## Sus scrofa TYMS (Thymidylate synthase)

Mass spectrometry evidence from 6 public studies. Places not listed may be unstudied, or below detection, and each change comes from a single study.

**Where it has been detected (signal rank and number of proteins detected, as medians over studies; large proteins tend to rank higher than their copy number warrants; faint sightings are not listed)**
- pancreatic ductal organoids; no. 1200 of 8300 (1 study)
- IPEC-J2 cells (Sus scrofa with Salmonella enterica); no. 810 of 2100 (1 study)
- IPEC-J2 cells; no. 850 of 2000 (1 study)
- pancreas; no. 2300 of 6000 (1 study)
- jejunum; no. 2000 of 3500 (1 study)
- liver; no. 2600 of 5600 (1 study)
- anterior pituitary cells; no. 3400 of 6400 (1 study)

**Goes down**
- born to hyperglycemic mothers vs born to normoglycemic mothers, in liver of 3-day-old wild-type piglets: 1.6-fold (n=9)